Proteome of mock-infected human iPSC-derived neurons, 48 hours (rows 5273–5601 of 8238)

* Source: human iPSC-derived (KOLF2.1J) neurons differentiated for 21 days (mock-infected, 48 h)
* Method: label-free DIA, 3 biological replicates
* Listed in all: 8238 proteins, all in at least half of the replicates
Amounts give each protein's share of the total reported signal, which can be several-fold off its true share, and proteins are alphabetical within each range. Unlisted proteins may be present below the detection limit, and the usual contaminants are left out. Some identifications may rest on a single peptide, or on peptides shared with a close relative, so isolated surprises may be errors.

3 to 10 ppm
symbol,name,matched species
ABHD14B,Putative protein-lysine deacylase ABHD14B,Homo sapiens
ACBD5,Acyl-CoA-binding domain-containing protein 5,Homo sapiens
ACTMAP,Actin maturation protease,Homo sapiens
ACY1,Aminoacylase-1,Homo sapiens
ADAM9,Disintegrin and metalloproteinase domain-containing protein 9,Homo sapiens
ADCK1,AarF domain-containing protein kinase 1,Homo sapiens
ADGRB2/ADGRB3,Adhesion G protein-coupled receptor B2,Homo sapiens
AJM1,Apical junction component 1 homolog,Homo sapiens
AMZ2,Archaemetzincin-2,Homo sapiens
ANKRD46,Ankyrin repeat domain-containing protein 46,Homo sapiens
ANKS1B,Ankyrin repeat and sterile alpha motif domain-containing protein 1B,Homo sapiens
ANO5,Anoctamin-5,Homo sapiens
ANO6,Anoctamin-6,Homo sapiens
ANXA3,Annexin A3,Homo sapiens
AP4B1,AP-4 complex subunit beta-1,Homo sapiens
AP4M1,AP-4 complex subunit mu-1,Homo sapiens
AP5B1,AP-5 complex subunit beta-1,Homo sapiens
APPL2,DCC-interacting protein 13-beta,Homo sapiens
ARFRP1,ADP-ribosylation factor-related protein 1,Homo sapiens
ARHGEF40,Rho guanine nucleotide exchange factor 40,Homo sapiens
ASPHD2,Aspartate beta-hydroxylase domain-containing protein 2,Homo sapiens
ATAD2B,ATPase family AAA domain-containing protein 2B,Homo sapiens
ATL3,Atlastin-3,Homo sapiens
B3GALNT1,"UDP-GalNAc:beta-1,3-N-acetylgalactosaminyltransferase 1",Homo sapiens
BAZ2B,Bromodomain adjacent to zinc finger domain protein 2B,Homo sapiens
BOD1L1,Biorientation of chromosomes in cell division protein 1-like 1,Homo sapiens
C5orf22,UPF0489 protein C5orf22,Homo sapiens
C6orf89,Bombesin receptor-activated protein C6orf89,Homo sapiens
C9orf72,Guanine nucleotide exchange factor C9orf72,Homo sapiens
CACNA2D3,Voltage-dependent calcium channel subunit alpha-2/delta-3,Homo sapiens
CAMKK1,Calcium/calmodulin-dependent protein kinase kinase 1,Homo sapiens
CASZ1,Zinc finger protein castor homolog 1,Homo sapiens
CBX8,Chromobox protein homolog 8,Homo sapiens
CCDC25,Coiled-coil domain-containing protein 25,Homo sapiens
CCDC9,Coiled-coil domain-containing protein 9,Homo sapiens
CCNK,Cyclin-K,Homo sapiens
CCP110,Centriolar coiled-coil protein of 110 kDa,Homo sapiens
CD46,Membrane cofactor protein,Homo sapiens
CDK17,Cyclin-dependent kinase 17,Homo sapiens
CENPVL1/CENPVL3/CENPVL2,Centromere protein V-like protein 1,Homo sapiens
CHM,Rab proteins geranylgeranyltransferase component A 1,Homo sapiens
CHMP4A,Charged multivesicular body protein 4a,Homo sapiens
CLCN7,H(+)/Cl(-) exchange transporter 7,Homo sapiens
CLN3,Battenin,Homo sapiens
CLSTN2,Calsyntenin-2,Homo sapiens
CLYBL,"Citramalyl-CoA lyase, mitochondrial",Homo sapiens
CMBL,Carboxymethylenebutenolidase homolog,Homo sapiens
CMSS1,Protein CMSS1,Homo sapiens
CNKSR2,Connector enhancer of kinase suppressor of ras 2,Homo sapiens
COA1,Cytochrome c oxidase assembly factor 1 homolog,Homo sapiens
COQ9,"Ubiquinone biosynthesis protein COQ9, mitochondrial",Homo sapiens
CPB1/CPA1,Carboxypeptidase B,Homo sapiens
CPS1,"Carbamoyl-phosphate synthase [ammonia], mitochondrial",Homo sapiens
CPTP,Ceramide-1-phosphate transfer protein,Homo sapiens
CROCC,Rootletin,Homo sapiens
CTH,Cystathionine gamma-lyase,Homo sapiens
CUX1,Protein CASP,Homo sapiens
CWC22,Pre-mRNA-splicing factor CWC22 homolog,Homo sapiens
CYB5R2,NADH-cytochrome b5 reductase 2,Homo sapiens
CYP2S1,Cytochrome P450 2S1,Homo sapiens
DCAF5,DDB1- and CUL4-associated factor 5,Homo sapiens
DCAF8,DDB1- and CUL4-associated factor 8,Homo sapiens
DCP1B,mRNA-decapping enzyme 1B,Homo sapiens
DECR2,"Peroxisomal 2,4-dienoyl-CoA reductase [(3E)-enoyl-CoA-producing]",Homo sapiens
DENND1A,DENN domain-containing protein 1A,Homo sapiens
DENND2A,DENN domain-containing protein 2A,Homo sapiens
DESI2,Deubiquitinase DESI2,Homo sapiens
DGCR2,Integral membrane protein DGCR2/IDD,Homo sapiens
DGKZ,Diacylglycerol kinase zeta,Homo sapiens
DIMT1,Dimethyladenosine transferase,Homo sapiens
DOCK6,Dedicator of cytokinesis protein 6,Homo sapiens
DOP1A,Protein DOP1A,Homo sapiens
DPH1,2-(3-amino-3-carboxypropyl)histidine synthase subunit 1,Homo sapiens
DPP8,Dipeptidyl peptidase 8,Homo sapiens
DYNC2H1,Cytoplasmic dynein 2 heavy chain 1,Homo sapiens
EEIG2,EEIG family member 2,Homo sapiens
EHMT1,Histone-lysine N-methyltransferase EHMT1,Homo sapiens
ELFN2/ELFN1,Protein phosphatase 1 regulatory subunit 29,Homo sapiens
ELOA,Elongin-A,Homo sapiens
ERCC1,DNA excision repair protein ERCC-1,Homo sapiens
ERCC3,General transcription and DNA repair factor IIH helicase/translocase subunit XPB,Homo sapiens
ERCC4,DNA repair endonuclease XPF,Homo sapiens
ERGIC3,Endoplasmic reticulum-Golgi intermediate compartment protein 3,Homo sapiens
EXOSC1,Exosome complex component CSL4,Homo sapiens
FAIM,Fas apoptotic inhibitory molecule 1,Homo sapiens
FAM110B,Protein FAM110B,Homo sapiens
FAM177A1,Protein FAM177A1,Homo sapiens
FAM210A,Protein FAM210A,Homo sapiens
FAM241B,Protein FAM241B,Homo sapiens
FAM8A1,Protein FAM8A1,Homo sapiens
FCF1,rRNA-processing protein FCF1 homolog,Homo sapiens
FCHSD2,F-BAR and double SH3 domains protein 2,Homo sapiens
FEZ1,Fasciculation and elongation protein zeta-1,Homo sapiens
FHL3,Four and a half LIM domains protein 3,Homo sapiens
FPGT,Fucose-1-phosphate guanylyltransferase,Homo sapiens
FRMD4B,FERM domain-containing protein 4B,Homo sapiens
FRRS1L,DOMON domain-containing protein FRRS1L,Homo sapiens
FUCA2,Plasma alpha-L-fucosidase,Homo sapiens
GALNT11,Polypeptide N-acetylgalactosaminyltransferase 11,Homo sapiens
GGACT,Gamma-glutamylaminecyclotransferase,Homo sapiens
GGCX,Vitamin K-dependent gamma-carboxylase,Homo sapiens
GNA12,Guanine nucleotide-binding protein subunit alpha-12,Homo sapiens
GNPNAT1,Glucosamine 6-phosphate N-acetyltransferase,Homo sapiens
GOLGA4,Golgin subfamily A member 4,Homo sapiens
GPRC5B,G-protein coupled receptor family C group 5 member B,Homo sapiens
GRIA1,Glutamate receptor 1,Homo sapiens
GRPEL2,"GrpE protein homolog 2, mitochondrial",Homo sapiens
GTF2A2,Transcription initiation factor IIA subunit 2,Homo sapiens
GTF2E2,Transcription initiation factor IIE subunit beta,Homo sapiens
HACE1,E3 ubiquitin-protein ligase HACE1,Homo sapiens
HDAC8,Histone deacetylase 8,Homo sapiens
HECA,Headcase protein homolog,Homo sapiens
HIGD2A,"HIG1 domain family member 2A, mitochondrial",Homo sapiens
HIRA,Protein HIRA,Homo sapiens
HK2,Hexokinase-2,Homo sapiens
HMCES,Abasic site processing protein HMCES,Homo sapiens
HPS6,BLOC-2 complex member HPS6,Homo sapiens
HSD17B11,Estradiol 17-beta-dehydrogenase 11,Homo sapiens
IFT122,Intraflagellar transport protein 122 homolog,Homo sapiens
IGSF21,Immunoglobulin superfamily member 21,Homo sapiens
IMP4,U3 small nucleolar ribonucleoprotein protein IMP4,Homo sapiens
INF2,Inverted formin-2,Homo sapiens
ING1,Inhibitor of growth protein 1,Homo sapiens
INSR,Insulin receptor,Homo sapiens
INTS2,Integrator complex subunit 2,Homo sapiens
INTS6,Integrator complex subunit 6,Homo sapiens
KCNC1,Voltage-gated potassium channel KCNC1,Homo sapiens
KCNJ6,G protein-activated inward rectifier potassium channel 2,Homo sapiens
KCTD5,BTB/POZ domain-containing protein KCTD5,Homo sapiens
KDM5B,Lysine-specific demethylase 5B,Homo sapiens
KDM5C,Lysine-specific demethylase 5C,Homo sapiens
KHDRBS2,"KH domain-containing, RNA-binding, signal transduction-associated protein 2",Homo sapiens
KIF26B/KIF26A,Kinesin-like protein KIF26B,Homo sapiens
KIF3C,Kinesin-like protein KIF3C,Homo sapiens
KIRREL1,Kin of IRRE-like protein 1,Homo sapiens
KLHL3,Kelch-like protein 3,Homo sapiens
KPNA5,Importin subunit alpha-6,Homo sapiens
LAMA5,Laminin subunit alpha-5,Homo sapiens
LCMT2,tRNA wybutosine-synthesizing protein 4,Homo sapiens
LIG4,DNA ligase 4,Homo sapiens
LMBRD2,G-protein coupled receptor-associated protein LMBRD2,Homo sapiens
LPCAT2,Lysophosphatidylcholine acyltransferase 2,Homo sapiens
LPP,Lipoma-preferred partner,Homo sapiens
LRCH3,DISP complex protein LRCH3,Homo sapiens
LRFN5,Leucine-rich repeat and fibronectin type-III domain-containing protein 5,Homo sapiens
LRP1B,Low-density lipoprotein receptor-related protein 1B,Homo sapiens
LRRC49,Leucine-rich repeat-containing protein 49,Homo sapiens
LRRTM4,Leucine-rich repeat transmembrane neuronal protein 4,Homo sapiens
LYRM4,LYR motif-containing protein 4,Homo sapiens
MAB21L1/MAB21L2,Putative nucleotidyltransferase MAB21L1,Homo sapiens
MAGI3,"Membrane-associated guanylate kinase, WW and PDZ domain-containing protein 3",Homo sapiens
MAN2A1,Alpha-mannosidase 2,Homo sapiens
MAP3K4,Mitogen-activated protein kinase kinase kinase 4,Homo sapiens
MAPK14,Mitogen-activated protein kinase 14,Homo sapiens
MAPKAPK2,MAP kinase-activated protein kinase 2,Homo sapiens
MCRIP1,Mapk-regulated corepressor-interacting protein 1,Homo sapiens
MED12,Mediator of RNA polymerase II transcription subunit 12,Homo sapiens
MED14,Mediator of RNA polymerase II transcription subunit 14,Homo sapiens
MED17,Mediator of RNA polymerase II transcription subunit 17,Homo sapiens
MEN1,Menin,Homo sapiens
METTL1,tRNA (guanine-N(7)-)-methyltransferase,Homo sapiens
MGAT5,"Alpha-1,6-mannosylglycoprotein 6-beta-N-acetylglucosaminyltransferase A",Homo sapiens
MIB1,E3 ubiquitin-protein ligase MIB1,Homo sapiens
MIEN1,Migration and invasion enhancer 1,Homo sapiens
MORN4,MORN repeat-containing protein 4,Homo sapiens
MPG,DNA-3-methyladenine glycosylase,Homo sapiens
MRTFB/MRTFA/MYOCD,Myocardin-related transcription factor B,Homo sapiens
MZT2A/MZT2B,Mitotic-spindle organizing protein 2A,Homo sapiens
N4BP2L2,NEDD4-binding protein 2-like 2,Homo sapiens
NAA80,N-alpha-acetyltransferase 80,Homo sapiens
NADSYN1,Glutamine-dependent NAD(+) synthetase,Homo sapiens
NAV2,Neuron navigator 2,Homo sapiens
NCKAP5L,Nck-associated protein 5-like,Homo sapiens
NDOR1,NADPH-dependent diflavin oxidoreductase 1,Homo sapiens
NEC1,Nuclear egress protein 1,Varicella-zoster virus
NEURL4,Neuralized-like protein 4,Homo sapiens
NHERF2,Na(+)/H(+) exchange regulatory cofactor NHE-RF2,Homo sapiens
NME6,Nucleoside diphosphate kinase 6,Homo sapiens
NMNAT2,Nicotinamide/nicotinic acid mononucleotide adenylyltransferase 2,Homo sapiens
NMT2,Glycylpeptide N-tetradecanoyltransferase 2,Homo sapiens
NPDC1,Neural proliferation differentiation and control protein 1,Homo sapiens
NRXN3,Neurexin-3-beta,Homo sapiens
NSMCE1,Non-structural maintenance of chromosomes element 1 homolog,Homo sapiens
NSUN4,5-cytosine rRNA methyltransferase NSUN4,Homo sapiens
NSUN5,28S rRNA (cytosine-C(5))-methyltransferase,Homo sapiens
NTHL1,Endonuclease III-like protein 1,Homo sapiens
ORC5,Origin recognition complex subunit 5,Homo sapiens
OXNAD1,Oxidoreductase NAD-binding domain-containing protein 1,Homo sapiens
P3H1,Prolyl 3-hydroxylase 1,Homo sapiens
P4HA1,Prolyl 4-hydroxylase subunit alpha-1,Homo sapiens
PALM3,Paralemmin-3,Homo sapiens
PAN3,PAN2-PAN3 deadenylation complex subunit PAN3,Homo sapiens
PARL,"Presenilin-associated rhomboid-like protein, mitochondrial",Homo sapiens
PCDHA6/PCDHA8,Protocadherin alpha-6,Homo sapiens
PDCD2,Programmed cell death protein 2,Homo sapiens
PDK2,"[Pyruvate dehydrogenase (acetyl-transferring)] kinase isozyme 2, mitochondrial",Homo sapiens
PEX1,Peroxisomal ATPase PEX1,Homo sapiens
PEX3,Peroxisomal biogenesis factor 3,Homo sapiens
PGK2,Phosphoglycerate kinase 2,Homo sapiens
PHF1,PHD finger protein 1,Homo sapiens
PHF20L1,PHD finger protein 20-like protein 1,Homo sapiens
PHF21A,PHD finger protein 21A,Homo sapiens
PIEZO2,Piezo-type mechanosensitive ion channel component 2,Homo sapiens
PIK3C2A,Phosphatidylinositol 4-phosphate 3-kinase C2 domain-containing subunit alpha,Homo sapiens
PIK3R2,Phosphatidylinositol 3-kinase regulatory subunit beta,Homo sapiens
PISD,"Phosphatidylserine decarboxylase proenzyme, mitochondrial",Homo sapiens
PJA2,E3 ubiquitin-protein ligase Praja-2,Homo sapiens
PLEKHA3,Pleckstrin homology domain-containing family A member 3,Homo sapiens
PLEKHM2,Pleckstrin homology domain-containing family M member 2,Homo sapiens
PLPPR2,Phospholipid phosphatase-related protein type 2,Homo sapiens
PLS3,Plastin-3,Homo sapiens
PLSCR3,Phospholipid scramblase 3,Homo sapiens
POLD2,DNA polymerase delta subunit 2,Homo sapiens
POLR3A,DNA-directed RNA polymerase III subunit RPC1,Homo sapiens
POMGNT1,"Protein O-linked-mannose beta-1,2-N-acetylglucosaminyltransferase 1",Homo sapiens
POMT2,Protein O-mannosyl-transferase 2,Homo sapiens
PON2,Serum paraoxonase/arylesterase 2,Homo sapiens
POP4,Ribonuclease P protein subunit p29,Homo sapiens
PPHLN1,Periphilin-1,Homo sapiens
PPP1R16A,Protein phosphatase 1 regulatory subunit 16A,Homo sapiens
PRKAR1B,cAMP-dependent protein kinase type I-beta regulatory subunit,Homo sapiens
PRKCG,Protein kinase C gamma type,Homo sapiens
PRKCQ,Protein kinase C theta type,Homo sapiens
PRMT6,Protein arginine N-methyltransferase 6,Homo sapiens
PTCD1,"Pentatricopeptide repeat-containing protein 1, mitochondrial",Homo sapiens
PTN,Pleiotrophin,Homo sapiens
PTRH1,Peptidyl-tRNA hydrolase,Homo sapiens
PXYLP1,2-phosphoxylose phosphatase 1,Homo sapiens
RAB13,Ras-related protein Rab-13,Homo sapiens
RAB32,Ras-related protein Rab-32,Homo sapiens
RAMAC,RNA guanine-N7 methyltransferase activating subunit,Homo sapiens
RARS2,"Probable arginine--tRNA ligase, mitochondrial",Homo sapiens
RBAK/ZNF22/ZNF605/…,RB-associated KRAB zinc finger protein,Homo sapiens
RBBP6,E3 ubiquitin-protein ligase RBBP6,Homo sapiens
RBFOX3,RNA binding protein fox-1 homolog 3,Homo sapiens
RIN1,Ras and Rab interactor 1,Homo sapiens
RINT1,RAD50-interacting protein 1,Homo sapiens
RNF220,E3 ubiquitin-protein ligase RNF220,Homo sapiens
RNF34,E3 ubiquitin-protein ligase RNF34,Homo sapiens
RNF41,E3 ubiquitin-protein ligase NRDP1,Homo sapiens
RPH3A,Rabphilin-3A,Homo sapiens
RPP25,Ribonuclease P protein subunit p25,Homo sapiens
RPP38,Ribonuclease P protein subunit p38,Homo sapiens
RPS6KC1,Ribosomal protein S6 kinase delta-1,Homo sapiens
RPUSD2,Pseudouridylate synthase RPUSD2,Homo sapiens
RRAS,Ras-related protein R-Ras,Homo sapiens
RSL24D1,Probable ribosome biogenesis protein RLP24,Homo sapiens
RTN4RL1,Reticulon-4 receptor-like 1,Homo sapiens
SAMD8,Sphingomyelin synthase-related protein 1,Homo sapiens
SBK1,Serine/threonine-protein kinase SBK1,Homo sapiens
SCRN2,Secernin-2,Homo sapiens
SCYL3,Protein-associating with the carboxyl-terminal domain of ezrin,Homo sapiens
SEC14L1,SEC14-like protein 1,Homo sapiens
SEPHS2,"Selenide, water dikinase 2",Homo sapiens
SESN2/SESN3,Sestrin-2,Homo sapiens
SFSWAP,"Splicing factor, suppressor of white-apricot homolog",Homo sapiens
SGF29,SAGA-associated factor 29,Homo sapiens
SGSM2,Small G protein signaling modulator 2,Homo sapiens
SH3BP5L,SH3 domain-binding protein 5-like,Homo sapiens
SHISA2,Protein shisa-2 homolog,Homo sapiens
SIRT1,NAD-dependent protein deacetylase sirtuin-1,Homo sapiens
SLC16A7,Monocarboxylate transporter 2,Homo sapiens
SLC17A5,Sialin,Homo sapiens
SLC25A25,Mitochondrial adenyl nucleotide antiporter SLC25A25,Homo sapiens
SLC37A3,Sugar phosphate exchanger 3,Homo sapiens
SLC44A5,Choline transporter-like protein 5,Homo sapiens
SLC4A1AP,Kanadaptin,Homo sapiens
SLC6A9,Sodium- and chloride-dependent glycine transporter 1,Homo sapiens
SLX9,Ribosome biogenesis protein SLX9 homolog,Homo sapiens
SMARCAL1,SWI/SNF-related matrix-associated actin-dependent regulator of chromatin subfamily A-like protein 1,Homo sapiens
SORCS1,VPS10 domain-containing receptor SorCS1,Homo sapiens
SPATS2L,SPATS2-like protein,Homo sapiens
SPR,Sepiapterin reductase,Homo sapiens
SSH1,Protein phosphatase Slingshot homolog 1,Homo sapiens
ST8SIA3,"Alpha-N-acetylneuraminate alpha-2,8-sialyltransferase ST8SIA3",Homo sapiens
STOML1,Stomatin-like protein 1,Homo sapiens
STUM,Protein stum homolog,Homo sapiens
STXBP5L,Syntaxin-binding protein 5-like,Homo sapiens
TAB3,TGF-beta-activated kinase 1 and MAP3K7-binding protein 3,Homo sapiens
TBC1D25,TBC1 domain family member 25,Homo sapiens
TCEA2,Transcription elongation factor A protein 2,Homo sapiens
TCF20,Transcription factor 20,Homo sapiens
TDP2,Tyrosyl-DNA phosphodiesterase 2,Homo sapiens
THOC7,THO complex subunit 7,Homo sapiens
TIAM1,Rho guanine nucleotide exchange factor TIAM1,Homo sapiens
TMED3,Transmembrane emp24 domain-containing protein 3,Homo sapiens
TMEM115,Transmembrane protein 115,Homo sapiens
TMEM143,Transmembrane protein 143,Homo sapiens
TMEM165,Putative divalent cation/proton antiporter TMEM165,Homo sapiens
TMEM192,Transmembrane protein 192,Homo sapiens
TMEM231,Transmembrane protein 231,Homo sapiens
TMEM41A,Transmembrane protein 41A,Homo sapiens
TMEM9,Proton-transporting V-type ATPase complex assembly regulator TMEM9,Homo sapiens
TMOD3,Tropomodulin-3,Homo sapiens
TOX4,TOX high mobility group box family member 4,Homo sapiens
TRAF4,TNF receptor-associated factor 4,Homo sapiens
TSEN34,tRNA-splicing endonuclease subunit Sen34,Homo sapiens
TSR2,Pre-rRNA-processing protein TSR2 homolog,Homo sapiens
TTC1,Tetratricopeptide repeat protein 1,Homo sapiens
TTC13,Tetratricopeptide repeat protein 13,Homo sapiens
TTI2,TELO2-interacting protein 2,Homo sapiens
TXNDC16,Thioredoxin domain-containing protein 16,Homo sapiens
TYW5,tRNA wybutosine-synthesizing protein 5,Homo sapiens
UBAP2,Ubiquitin-associated protein 2,Homo sapiens
UBL4A,Ubiquitin-like protein 4A,Homo sapiens
UBR7,Putative E3 ubiquitin-protein ligase UBR7,Homo sapiens
UGCG,Ceramide glucosyltransferase,Homo sapiens
ULBP3,UL16-binding protein 3,Homo sapiens
USP33,Ubiquitin carboxyl-terminal hydrolase 33,Homo sapiens
UTP14A,U3 small nucleolar RNA-associated protein 14 homolog A,Homo sapiens
UTP6,U3 small nucleolar RNA-associated protein 6 homolog,Homo sapiens
UTRN,Utrophin,Homo sapiens
UXS1,UDP-glucuronic acid decarboxylase 1,Homo sapiens
VAMP7,Vesicle-associated membrane protein 7,Homo sapiens
VHL,von Hippel-Lindau disease tumor suppressor,Homo sapiens
VPS37A,Vacuolar protein sorting-associated protein 37A,Homo sapiens
VPS9D1,VPS9 domain-containing protein 1,Homo sapiens
WDR4,tRNA (guanine-N(7)-)-methyltransferase non-catalytic subunit WDR4,Homo sapiens
WDR70,WD repeat-containing protein 70,Homo sapiens
WDR81,WD repeat-containing protein 81,Homo sapiens
WRAP53,Telomerase Cajal body protein 1,Homo sapiens
YIPF6,Protein YIPF6,Homo sapiens
YTHDC2,3'-5' RNA helicase YTHDC2,Homo sapiens
ZC3H18,Zinc finger CCCH domain-containing protein 18,Homo sapiens
ZC4H2,Zinc finger C4H2 domain-containing protein,Homo sapiens
ZFAND2B,AN1-type zinc finger protein 2B,Homo sapiens
ZNF318,Zinc finger protein 318,Homo sapiens
ZNF787,Zinc finger protein 787,Homo sapiens
ZSWIM8,Zinc finger SWIM domain-containing protein 8,Homo sapiens